# Rattus norvegicus Msln – Mesothelin

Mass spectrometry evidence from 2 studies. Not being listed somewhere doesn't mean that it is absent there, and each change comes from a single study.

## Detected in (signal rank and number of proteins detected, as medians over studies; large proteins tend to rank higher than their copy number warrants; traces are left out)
- bronchoalveolar lavage fluid	no. 180 of 470 (1 study)
- right atrium	no. 3100 of 5700 (1 study)
- left atrium	no. 3400 of 5600 (1 study)

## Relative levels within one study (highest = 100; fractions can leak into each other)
- right atrium 100, left atrium 64, right ventricle 10

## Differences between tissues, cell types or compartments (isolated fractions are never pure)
- left atrium vs left ventricle [heart tissue of rats]: quantified only in left atrium (n=3)
- right atrium vs right ventricle [heart tissue of rats]: 6.4x higher (n=3)